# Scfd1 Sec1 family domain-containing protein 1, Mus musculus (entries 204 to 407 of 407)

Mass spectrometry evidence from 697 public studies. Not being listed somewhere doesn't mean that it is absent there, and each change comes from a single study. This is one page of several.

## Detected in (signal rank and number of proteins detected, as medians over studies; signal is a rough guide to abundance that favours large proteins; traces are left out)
striatum | no. 1900 of 5700 (7 studies, 1500 to 2800)
Hepa 1-6 cells | no. 2000 of 6100 (2 studies, 920 to 3000)
microglia | no. 1900 of 6000 (9 studies, middle half 1600 to 2100)
immortalized bone marrow-derived macrophages | no. 1800 of 4800 (4 studies, 1300 to 2200)
bone marrow | no. 2000 of 6200 (3 studies, 1300 to 2100)
T-cell blasts | no. 1600 of 4100 (1 study)
ovary | no. 2100 of 6900 (2 studies, 1900 to 2400)
mesangial cells | no. 1500 of 3500 (1 study)
activated T cells | no. 1200 of 2300 (1 study)
embryonic cerebral cortex | no. 2000 of 6200 (2 studies, 1900 to 2200)
aortic arch | no. 1100 of 1700 (1 study)
intestinal organoids | no. 1700 of 4600 (3 studies, 1300 to 1800)
kidney | no. 1900 of 5200 (23 studies, middle half 1400 to 2100)
prefrontal cortex | no. 2000 of 5600 (4 studies, 1400 to 2600)
hematopoietic progenitor cells | no. 2100 of 6600 (1 study)
synovial fluid cells | no. 1500 of 3100 (1 study)
leukemia stem cells | no. 2000 of 6100 (2 studies, 1800 to 2300)
EpH4 cells | no. 1100 of 1800 (1 study)
tendon | no. 1300 of 2300 (1 study)
quadriceps muscle | no. 1800 of 4700 (2 studies, 1000 to 2600)
Pfa1 embryonic fibroblasts | no. 1400 of 2800 (1 study)
MEF cells | no. 1900 of 5100 (1 study)
skin | no. 1400 of 2700 (3 studies, 1200 to 1900)
peritoneal exudate cells | no. 1800 of 4700 (1 study)
monocytic MDSCs | no. 1200 of 1900 (1 study)
reticulocytes | no. 1200 of 2000 (1 study)
subcutaneous white adipose tissue | no. 2100 of 6100 (3 studies, 1700 to 2300)
RAW264.7 cells (Mus musculus with Streptococcus suis) | no. 1400 of 2800 (1 study)
neuroblastoma tumor | no. 2500 of 8200 (2 studies, 1700 to 3300)
skeletal muscle | no. 1700 of 3800 (7 studies, 1300 to 3100)
blood basophils | no. 1700 of 3700 (1 study)
peritoneal mast cells | no. 1900 of 4700 (1 study)
marginal zone B cells | no. 1900 of 4900 (1 study)
splenic marginal zone B cells | no. 1900 of 4900 (1 study)
naive CD8+ T cells | no. 1900 of 4700 (2 studies, 1600 to 2200)
retina | no. 1900 of 4500 (9 studies, middle half 1500 to 2500)
lung tumor-derived cells | no. 1300 of 2000 (1 study)
pancreatic epithelial cells | no. 2100 of 5400 (1 study)
cerebral cortex | no. 2200 of 6300 (11 studies, middle half 1800 to 3300)
IMG microglial cells | no. 2500 of 7700 (2 studies, 2000 to 2900)
hepatoma cells | no. 2600 of 8600 (1 study)
granulosa cells | no. 1600 of 3200 (1 study)
circle of Willis | no. 1800 of 4000 (1 study)
nucleus accumbens | no. 2100 of 5400 (1 study)
sperm | no. 1900 of 4200 (3 studies, 1800 to 1900)
fetal liver HSPCs | no. 1800 of 3800 (1 study)
pre-B cells | no. 1600 of 3000 (2 studies)
brain | no. 2200 of 5800 (35 studies, middle half 1800 to 2500)
Hoxb8-derived neutrophils | no. 1800 of 3900 (1 study)
AML12 cells | no. 1900 of 4100 (3 studies, 1300 to 2200)
thoracic aorta | no. 2600 of 7900 (1 study)
pancreatic cancer cells | no. 2500 of 7100 (1 study)
mammary tumor cells | no. 1500 of 2700 (1 study)
corpus callosum | no. 2100 of 5100 (2 studies, 1900 to 2300)
heart | no. 1900 of 4200 (23 studies, middle half 1400 to 2500)
aortic root | no. 1500 of 2400 (1 study)
cancer-associated fibroblasts | no. 2200 of 5500 (1 study)
muscle stem cells | no. 2300 of 5900 (2 studies, 1700 to 2900)
cortico-hippocampal neurons | no. 1900 of 3800 (1 study)
cardiomyocytes | no. 2300 of 5800 (2 studies, 1500 to 3200)
kidney (Mus musculus with Mouse kidney parvovirus) | no. 1400 of 2100 (1 study)
dentate gyrus granule cell layer | no. 1900 of 3700 (1 study)
Hoxb8-FL cells | no. 1600 of 2600 (1 study)
small intestine | no. 2200 of 5200 (3 studies, 510 to 3000)
soleus muscle | no. 2200 of 4800 (5 studies, 1800 to 2900)
hippocampus | no. 2200 of 4900 (27 studies, middle half 1900 to 2700)
intestinal crypts | no. 1900 of 3800 (2 studies, 1800 to 2100)
C2C12 myotubes | no. 1900 of 3800 (3 studies, 1400 to 2000)
forearm bone | no. 2600 of 6400 (1 study)
bone marrow-derived dendritic cells | no. 1800 of 3200 (1 study)
midbrain | no. 2300 of 5100 (1 study)
spinal cord stem cell cultures | no. 2300 of 4900 (1 study)
glomerulus | no. 2300 of 5100 (4 studies, 1800 to 3800)
rectus femoris muscle | no. 1700 of 2700 (1 study)
pancreatic cancer organoids | no. 2400 of 5100 (1 study)
adipose tissue | no. 2700 of 6500 (1 study)
hippocampal CA pyramidal cell layer | no. 2000 of 3800 (1 study)
right ventricle | no. 2300 of 4900 (3 studies, 2200 to 2400)
left ventricle | no. 2300 of 4900 (4 studies, 2100 to 2900)
superior mesenteric artery | no. 1700 of 2400 (1 study)
femur | no. 2700 of 6200 (1 study)
spinal cord | no. 2000 of 3300 (5 studies, 1100 to 2400)
γδT17 cells | no. 2700 of 6100 (1 study)
cerebellum | no. 2700 of 5700 (8 studies, middle half 1900 to 3100)
calvaria | no. 2400 of 4600 (1 study)
pelvis | no. 2800 of 6100 (1 study)
lineage-negative bone marrow cells | no. 2300 of 4000 (1 study)
hypothalamus | no. 2900 of 6300 (5 studies, 1200 to 3900)
muscle-tendon junction | no. 2200 of 3400 (1 study)
inhibitory forebrain neurons | no. 2300 of 3800 (1 study)
ventral tegmental area | no. 2100 of 3200 (1 study)
tibialis anterior muscle | no. 2100 of 3000 (1 study)
aorta | no. 2500 of 4200 (2 studies, 2400 to 2500)
kidney glomerulus | no. 3600 of 8800 (1 study)
induced regulatory T cells | no. 2400 of 3800 (1 study)
cortex | no. 2900 of 5400 (2 studies, 2300 to 3600)
colon (Mus musculus with Citrobacter rodentium) | no. 2800 of 4700 (1 study)
bone marrow inflammatory monocytes | no. 4000 of 6700 (1 study)

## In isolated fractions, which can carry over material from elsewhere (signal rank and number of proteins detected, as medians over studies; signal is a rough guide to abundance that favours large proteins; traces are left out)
MIN6 cells, culture medium | no. 210 of 1100 (1 study)
bone marrow, membranes | no. 750 of 8500 (1 study)
embryonic fibroblasts, membranes | no. 500 of 3700 (1 study)
intestinal organoids, mitochondria | no. 520 of 2700 (1 study)
GT1-7 cells, mitochondria | no. 600 of 3400 (1 study)
bone marrow neutrophils, neutrophil extracellular traps (Mus musculus with SFTS virus) | no. 720 of 4200 (1 study)
pancreas, soluble fraction | no. 730 of 4000 (1 study)
small intestinal epithelial cells, membranes | no. 930 of 6400 (1 study)
GT1-7 cells, light organelle pellet | no. 710 of 3500 (1 study)
primary myoblasts, cytoplasm | no. 760 of 3800 (1 study)
C2C12 cells, cytoplasm | no. 1100 of 6900 (1 study)
lung, nuclear extract | no. 1200 of 7400 (1 study)
cerebral cortex, synaptoneurosomes | no. 1300 of 8600 (1 study)
hippocampus, synaptosomes | no. 900 of 3600 (2 studies, 650 to 1100)
spinal cord, insoluble fraction | no. 940 of 3800 (1 study)
liver, nuclear extract | no. 1300 of 6500 (1 study)
C2C12 cells, nucleus | no. 1200 of 5800 (1 study)
J774 macrophages, light membranes | no. 880 of 3100 (1 study)
frontal cortex, synaptosomes | no. 870 of 3000 (1 study)
bone marrow neutrophils, neutrophil extracellular traps | no. 1100 of 4600 (1 study)
mesothelial cells, membranes | no. 1300 of 6000 (1 study)
cerebral cortex, synaptosomes | no. 1200 of 4800 (1 study)
brown adipose tissue, mitochondria | no. 1100 of 4300 (1 study)
brain, membranes | no. 1200 of 4300 (2 studies, 1100 to 1200)
brain endothelial cells, extracellular vesicles | no. 1300 of 4900 (1 study)
heart, membranes | no. 1300 of 4900 (1 study)
liver, post-nuclear supernatant | no. 1100 of 3800 (1 study)
kidney, nuclear extract | no. 1600 of 7200 (1 study)
heart left ventricle, soluble fraction | no. 1600 of 5500 (1 study)
liver, cytoplasm | no. 1800 of 6600 (1 study)
bone marrow, cytoplasm | no. 2000 of 8000 (1 study)
embryonic stem cells, chromatin | no. 2100 of 7900 (1 study)
brain microvessels, microvascular fragments | no. 2600 of 9100 (1 study)

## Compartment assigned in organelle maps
endoplasmic reticulum and golgi apparatus | E14TG2a cells
endoplasmic reticulum-golgi intermediate compartment and cis-golgi | cortical neurons

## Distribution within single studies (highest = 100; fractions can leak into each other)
right atrium 100, left atrium 97, left ventricle 44, right ventricle 40
liver 100, kidney 59, brain 55
lung 100, thymus 73, spleen 72, kidney 36
late 2-cell embryo 100, late 1-cell embryo 96, 4-cell embryo 96, MII oocytes 94, down to blastocyst 43
liver 100, gonadal adipose tissue 89, large intestine 86, subcutaneous white adipose tissue 76, down to skeletal muscle 28
dorsal spinal cord 100, dorsal root ganglion 26, sciatic nerve 25, paw skin 22
fractions of neural stem cells: nucleus 100, whole 88, cytosol 41
fractions of 4T1 cells: large extracellular vesicles 100, 2800 g pellet 58, small extracellular vesicles 46, blebbisomes 33, down to motile vesicles 19

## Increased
wild-type C. rodentium-attached cells (6 dpi) vs uninfected [EpCAM+ colonic epithelial cells sorted from distal colon of C57BL/6 mice]: 1.6× (n=3)
CRM12 C. rodentium-attached cells (6 dpi) vs uninfected [EpCAM+ colonic epithelial cells sorted from distal colon of C57BL/6 mice]: 1.6× (n=3)
120 h vs 0 h [mouse embryonic stem cell-derived gastruloids]: 1.5× (n=3)
heterozygous Chchd10 mutant knock-in vs wild type [heart tissue of mice]: 1.6× (n=4)
cardiac-specific Cox10 knockout vs wild type [heart of young mice]: 1.4× (n=5)
Rbm20-R636Q homozygous (DCM) vs wild type, both given PBS [hearts of mice]: 1.3× (n=4)
Pkd1nl/nl vs wild type [extracted fraction of kidneys from mice]: 3.3× (n=4)
DEN-induced tumor vs saline-treated liver [mitochondria isolated from liver of adult C3H/HeJ mice]: 3.3× (n=8)
DEN-induced tumor vs nontumor tissue of DEN-treated mice [mitochondria isolated from liver of adult C3H/HeJ mice]: 4.3× (n=9)
HPRT1 DsiRNA lipid nanoparticles vs no lipid nanoparticles, wild type [liver of mice]: 1.5× (n=3)
hepatocyte-specific Atg7 knockout vs control [cytoplasmic fraction of livers from 3-month-old C57BL/6 mice]: 1.7×
hepatocyte Atg7 knockout with p62 S351A vs control [cytoplasmic fraction of livers from 3-month-old C57BL/6 mice]: 1.8×
hepatocyte Atg7 knockout with p62 T352A vs control [cytoplasmic fraction of livers from 3-month-old C57BL/6 mice]: 1.5×
lean-mouse adipocyte EVs (SEC) vs vehicle [SILAC heavy-labelled mouse MIN6 insulinoma cells]: 1.6× (n=4)
lean-mouse adipocyte EVs (ultracentrifugation) vs vehicle [SILAC heavy-labelled mouse MIN6 insulinoma cells]: 1.6× (n=4)
obese-mouse adipocyte EVs (ultracentrifugation) vs vehicle [SILAC heavy-labelled mouse MIN6 insulinoma cells]: 1.8× (n=4)
valinomycin with oleic acid vs valinomycin alone [mouse NIH-3T3 fibroblasts]: 2.4× (n=3)
postnatal day 15 vs day 10 [oocytes isolated from mouse ovaries]: 2× (n=6)
24 h 2D culture of primary hepatocytes vs whole liver [primary hepatocytes isolated from liver of adult male C57BL/6NTac mice and 2D-cultured vs liver of adult male C57BL/6NTac mice]: 2.1× (n=8)

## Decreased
blastocyst vs full-grown oocyte [blastocysts from C57BL/6J female x PWK/PhJ male mice, cultured in vitro from 8-cell embryos vs full-grown oocytes of C57BL/6J female mice]: 1.8× (n=2)
NAE1 knockout vs wild type [activated CD8+ T cells from mice]: 2× (n=4)
day 3 vs day 0 of reprogramming, CYLD-deficient [mouse embryonic fibroblasts and early iPSC colonies during reprogramming with Yamanaka factors]: 1.7× (n=3)
48 h of epiblast-like cell induction vs untreated [mouse embryonic stem cells (E14TG2a) differentiated towards epiblast-like cells]: 1.6× (n=4)
epiblast-like stem cells (72 h) vs 2iL ground state [mouse E14Tg2a embryonic stem cells]: 1.5× (n=3)
IgE and IL-4 vs untreated [cultured primary mouse mast cells]: 1.5× (n=4)
valinomycin vs vehicle [mouse NIH-3T3 fibroblasts]: 3× (n=3)

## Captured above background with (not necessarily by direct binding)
FZD4-BioID pull-down vs GFP-BioID pull-down [streptavidin pull-downs of V5-FZD4-BioID from mouse bEnd.3 brain endothelial cells vs streptavidin pull-downs of GFP-BioID from mouse bEnd.3 brain endothelial cells]: 2.7× (n=2)
CD5-OST pull-down vs wild-type control pull-down, anti-CD3 and anti-CD4 stimulation for 30 s [Strep-Tactin pull-downs from short-term expanded primary CD4+ T cells of mice]: 2.2× (n=3)
ATG7(1) pull-down vs empty vector pull-down [anti-FLAG pull-downs from Atg7 knockout mouse embryonic fibroblasts]: 2.3× (n=3)
ATG7(2) pull-down vs empty vector pull-down [anti-FLAG pull-downs from Atg7 knockout mouse embryonic fibroblasts]: 2.2× (n=3)
gamma1-COP-ultraID pull-down vs Ago2-ultraID pull-down, mock-treated [streptavidin pull-downs from mouse P19 cells expressing gamma1-COP-ultraID vs streptavidin pull-downs from mouse P19 cells expressing ultraID-Ago2]: quantified only in gamma1-COP mock (n=3)
gamma2-COP-ultraID pull-down vs Ago2-ultraID pull-down, mock-treated [streptavidin pull-downs from mouse P19 cells expressing gamma2-COP-ultraID vs streptavidin pull-downs from mouse P19 cells expressing ultraID-Ago2]: quantified only in gamma2-COP mock (n=3)
Advillin-Cre TurboID vs Cre-negative control, both given biotin water [streptavidin pull-downs from plantar paw skin of adult mice fed biotin water]: 3.9× (n=9)

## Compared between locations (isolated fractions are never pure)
MoVes vs small EVs [extracellular vesicles from mouse 4T1 breast cancer cells]: 2.1× lower (n=3)
MoVes vs large EVs [extracellular vesicles from mouse 4T1 breast cancer cells]: 6.1× lower (n=3)
isolated brain endothelial cells vs full brain tissue [Mus musculus]: 1.8× higher (n=4)
secretory progenitors and deep crypt secretory cells vs stem cells [Mus musculus]: 1.6× higher (n=3)
GFP-positive interneurons vs GFP-negative cells, both sham [Mus musculus]: 1.8× lower (n=6)
dorsal spinal cord vs dorsal root ganglia [Mus musculus]: 3.8× higher (n=6)
kidney vs liver, ZT7 [Mus musculus nuclear extract]: 1.7× lower (n=3)
left atrium vs left ventricle [heart tissue of mice]: 1.9× higher (n=3)
liver vs brain [Mus musculus]: 1.8× higher (n=2)
liver vs brain [Mus musculus]: 1.7× higher (n=2)
lung vs kidney [Mus musculus]: 2.4× higher (n=3)
nucleus vs cytosol [mouse neural stem cells]: 2× higher (n=4)
right atrium vs right ventricle [heart tissue of mice]: 2.3× higher (n=3)
TIS vs parental cell lysate [Mus musculus T-cell blasts]: 8.4× lower (n=3)
TIS vs parental cell lysate [Mus musculus T-cell blasts]: quantified only in CD8 T cells (n=3)
exosomes vs parental cell lysate [Mus musculus T-cell blasts]: 1.7× lower (n=3)
tendon vs central muscle [soleus muscle of mice, dissected into parts]: 12× lower (n=4)

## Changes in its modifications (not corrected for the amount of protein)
S300 phosphorylation (Q8BRF7): TNF vs untreated, both insulin-stimulated [mouse 3T3-L1 adipocytes differentiated in culture]: 1.6× lower (n=4)
S300 phosphorylation (Q8BRF7): dexamethasone vs untreated, both unstimulated [mouse 3T3-L1 adipocytes differentiated in culture]: 1.7× lower (n=4)
S300 phosphorylation (Q8BRF7): TNF vs untreated, both unstimulated [mouse 3T3-L1 adipocytes differentiated in culture]: 2× lower (n=4)
S300 phosphorylation (Q8BRF7): quizartinib (24 h) vs untreated [mouse Ba/F3 cells expressing FLT3-ITD with the insertion in the juxtamembrane domain]: 1.6× higher (n=4)
S300 phosphorylation (Q8BRF7): etoposide (0.5 µM, 4 h) vs untreated [mouse embryonic stem cells grown in SILAC medium]: 1.8× lower (n=2)
S300 phosphorylation (Q8BRF7): long-acting glucagon analogue vs vehicle, chow diet [liver of mice]: 1.8× lower (n=4)
S300 phosphorylation (Q8BRF7): 32 °C vs 37 °C, both in 350 mOsm/l medium [quiescent primary lung fibroblasts from mice, grown to confluence in culture]: 1.8× higher (n=2)
S300 phosphorylation (Q8BRF7): p38a deletion (4-hydroxytamoxifen) vs ethanol vehicle [mouse mammary tumour cells with a conditional p38a (Mapk14) allele, SILAC-labelled cultures, phosphopeptide-enriched]: 1.8× lower (n=7)
S300 phosphorylation (Q8BRF7): day 3 vs day 1 after plating, wild-type Erk1 [mouse NIH3T3 cell clones stably expressing human Erk1]: 5.3× lower (n=3)
S300 phosphorylation (Q8BRF7): day 3 vs day 1 after plating, Erk1 R84H [mouse NIH3T3 cell clones stably expressing human Erk1]: 2.5× lower (n=3)
S300 phosphorylation (Q8BRF7): day 3 vs day 1 after plating, Erk1 R84S [mouse NIH3T3 cell clones stably expressing human Erk1]: 2.9× lower (n=3)
S434 phosphorylation (Q8BRF7): human ULK1 re-expression vs vector control, both starved in HBSS [ULK1/ULK2 double knockout mouse embryonic fibroblasts]: 3.3× higher (n=5)
Y314 phosphotyrosine (Q8BRF7): Fgfr2 lacking exon 18 vs full-length Fgfr2 [mouse NMuMG mammary epithelial cells stably expressing the indicated construct]: 2.2× lower (n=3)